## Paip2 (Polyadenylate-binding protein-interacting protein 2) in Mus musculus

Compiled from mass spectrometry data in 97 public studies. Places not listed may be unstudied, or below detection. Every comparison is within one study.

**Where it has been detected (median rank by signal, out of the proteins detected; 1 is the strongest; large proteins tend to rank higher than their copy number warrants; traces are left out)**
mast cells	rank 530 of 6600 (1 study)
granulosa cells	rank 460 of 3200 (1 study)
spinal cord stem cell cultures	rank 1100 of 7700 (1 study)
Renca cells	rank 510 of 920 (1 study)
C2C12 myoblasts	rank 730 of 1700 (1 study)
BMA3.1A7 cells	rank 1400 of 5500 (1 study)
fetal liver HSPCs	rank 1200 of 3800 (1 study)
ovary	rank 1700 of 7900 (1 study)
CGR8 cells	rank 1700 of 6000 (1 study)
full-grown oocytes	rank 1100 of 2200 (1 study)
Hoxb8 progenitor cells	rank 1800 of 4800 (1 study)
retinal progenitor cells	rank 1800 of 4700 (1 study)
Hoxb8-FL cells	rank 1400 of 2600 (1 study)
Hepa 1-6 cells	rank 2200 of 6100 (2 studies, 900 to 3500)
pluripotent stem cells	rank 2400 of 7000 (1 study)
lens	rank 1700 of 3200 (1 study)
reticulocytes	rank 1500 of 2500 (1 study)
fibroblasts	rank 2700 of 7900 (1 study)
somites	rank 2700 of 7500 (1 study)
glomerulus	rank 2500 of 6300 (1 study)
skin fibroblasts	rank 2300 of 5400 (1 study)
hematopoietic progenitor cells	rank 2600 of 6600 (1 study)
CD4+ T cells	rank 2500 of 6100 (3 studies, 1500 to 3300)
posterior presomitic mesoderm	rank 2800 of 7400 (1 study)
Ba/F3 cells	rank 2100 of 3900 (2 studies, 1400 to 2700)
NIH-3T3 cells	rank 2700 of 6800 (3 studies, 2100 to 4100)
T cells	rank 2900 of 6800 (2 studies, 1900 to 3800)
anterior presomitic mesoderm	rank 3100 of 7500 (1 study)
hepatoma cells	rank 3300 of 8600 (1 study)
immortalized bone marrow-derived macrophages	rank 2400 of 4400 (3 studies, 2100 to 4000)
NCU10K cells	rank 2200 of 3600 (1 study)
heart left ventricle	rank 2000 of 2900 (1 study)
iKras PDAC cells	rank 2700 of 5100 (1 study)
testis	rank 3200 of 7200 (2 studies, 2700 to 3700)
embryonic cerebral cortex	rank 3100 of 6200 (2 studies, 1600 to 4600)
neural stem cells	rank 3100 of 6000 (2 studies, 930 to 5200)
microglia	rank 3800 of 8500 (2 studies, 3300 to 4200)
spleen	rank 3700 of 8200 (4 studies, 2500 to 5500)
embryonic fibroblasts	rank 3400 of 6800 (6 studies, 2700 to 4300)
CD8+ T cells	rank 3400 of 6700 (5 studies, 2200 to 3900)
blood progenitor cells	rank 3900 of 8300 (1 study)
pancreas	rank 3800 of 7900 (1 study)
intestine	rank 3000 of 4500 (1 study)
calvarial osteoblasts	rank 3200 of 4800 (1 study)
cerebral cortex	rank 3800 of 6800 (1 study)
heart	rank 3300 of 4800 (1 study)
B16-F10 cells	rank 4100 of 7400 (1 study)
ML-1 cells	rank 4000 of 7000 (1 study)
head	rank 3700 of 5800 (1 study)
brain	rank 4400 of 8100 (2 studies, 2500 to 6300)
activated splenocytes	rank 3500 of 5000 (1 study)
lymph node T cells	rank 4100 of 7000 (1 study)
brain endothelial cells	rank 3700 of 5500 (1 study)
cardiomyocytes	rank 3700 of 5500 (1 study)
B16 cells	rank 3900 of 5600 (1 study)
proximal colon	rank 4000 of 5900 (1 study)
distal colon	rank 4100 of 6000 (1 study)
spinal cord macrophages	rank 4800 of 8400 (1 study)
cytotoxic T cells	rank 4300 of 6600 (1 study)
ileum	rank 4200 of 6100 (1 study)
B cells	rank 4700 of 7500 (1 study)
prefrontal cortex	rank 4400 of 6400 (1 study)
bone marrow-derived macrophages	rank 5000 of 7800 (1 study)
gonadal white adipocytes	rank 5000 of 7600 (1 study)

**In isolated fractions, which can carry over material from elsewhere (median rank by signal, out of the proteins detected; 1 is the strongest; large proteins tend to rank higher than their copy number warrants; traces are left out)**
brain, peptide fraction (molecular weight cut-off filtrate)	rank 110 of 630 (1 study)

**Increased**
72 h vs 0 h — mouse embryonic stem cell-derived gastruloids — quantified only in 72 h (n=3)
96 h vs 0 h — mouse embryonic stem cell-derived gastruloids — quantified only in 96 h (n=3)
120 h vs 0 h — mouse embryonic stem cell-derived gastruloids — quantified only in 120 h (n=3)
heterozygous Chchd10 mutant knock-in vs wild type — heart tissue of mice — 1.5× (n=4)
CCDC134 knockout vs control sgRen — Hoxb8-immortalized myeloid progenitors from C57BL/6 mice differentiated into macrophages in culture — 2× (n=4)
low arginine vs normal arginine medium, both with DMSO — mouse MBEC4 brain microvascular endothelial cells — 1.9× (n=3)
low arginine vs normal arginine medium, both with GCN2iB — mouse MBEC4 brain microvascular endothelial cells — 1.7× (n=3)
postnatal day 5 vs day 2 — oocytes isolated from mouse ovaries — 7.3× (n=6)
BB94 vs DMSO — conditioned medium of cultured pancreatic cancer cells derived from KPCP mouse tumors — 1.5× (n=3)
Ypel5 conditional knockout vs wild type — sorted blood reticulocytes of mice — 1.4× (n=3)
Ube2h conditional knockout (Vav1-Cre) vs wild type — sorted blood reticulocytes of mice — 1.4× (n=3)
Maea conditional knockout (Vav1-Cre) vs wild type — sorted blood reticulocytes of mice — 1.9× (n=2)
Pkp2 conditional knockout vs control — right ventricle of mice — 1.5× (n=5)

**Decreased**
TLR9 ligand added vs none, in wild-type B cells stimulated with anti-IgM and anti-CD40 — splenic CD23+ B cells from mice, purified and stimulated in vitro — 1.3× (n=4)
CD3/CD28 activation for 48 h vs non-stimulated, empty vector — primary CD4+ T cells from mice transduced with an empty vector — 1.6× (n=4)
200 nM halofuginone (5 h) vs untreated, in eIF2α S/S cells — mouse embryonic fibroblasts with wild-type eIF2α (S/S) — 1.5× (n=2)
Ctu1 knockout vs control, both with 50 nM rapamycin — mouse EPP2 pancreatic cancer cells with doxycycline-induced Cas9 — 1.6× (n=5)
Elp3 knockout vs control, both with 50 nM rapamycin — mouse EPP2 pancreatic cancer cells with doxycycline-induced Cas9 — 2.2× (n=5)
cyclopiazonic acid (36 h) vs untreated — cranial motor neurons induced from mouse embryonic stem cells — 1.4× (n=2)
4 weeks vs 1 week of age — kidney of C57BL/6J mice — 1.8× (n=10)
postnatal day 1 vs embryonic day 15.5, wild type — whole lenses of postnatal day 1 C57BL/6J mice vs whole lenses of embryonic day 15.5 C57BL/6J mice — 1.6× (n=3)
postnatal day 30 vs postnatal day 1, wild type — whole lenses of postnatal day 30 C57BL/6J mice vs whole lenses of postnatal day 1 C57BL/6J mice — 1.9× (n=3)
high-fat diet vs chow diet, both vehicle-treated — liver tissue of adult male C57BL/6N mice on a high-fat diet vs liver tissue of adult male C57BL/6N mice on a chow diet — 1.6× (n=3)
Mettl9 knockout vs wild type — neural stem cells differentiated in culture from mouse E14 embryonic stem cells — 1.7× (n=3)
24 h 2D culture of primary hepatocytes vs whole liver — primary hepatocytes isolated from liver of adult male C57BL/6NTac mice and 2D-cultured vs liver of adult male C57BL/6NTac mice — 4.4× (n=8)
4 weeks vs 1 week of age — spleen of C57BL/6J mice — 2.1× (n=10)

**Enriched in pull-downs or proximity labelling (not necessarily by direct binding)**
wild-type SFPQ pull-down vs empty vector — co-immunoprecipitations from mouse N2A cells expressing HA-tagged human SFPQ variants or empty vector — 4.4× (n=4)
altSFPQ pull-down vs empty vector — co-immunoprecipitations from mouse N2A cells expressing HA-tagged human SFPQ variants or empty vector — 5× (n=4)
NLS-truncated SFPQ pull-down vs empty vector — co-immunoprecipitations from mouse N2A cells expressing HA-tagged human SFPQ variants or empty vector — 4.7× (n=4)
wild-type SFPQ pull-down vs empty vector, both under oxidative stress — co-immunoprecipitations from mouse N2A cells expressing HA-tagged human SFPQ variants or empty vector — 3.7× (n=4); this study has 2 more such comparisons

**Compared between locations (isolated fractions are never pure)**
pDC vs cDC1 — Mus musculus — quantified only in pDC (n=4)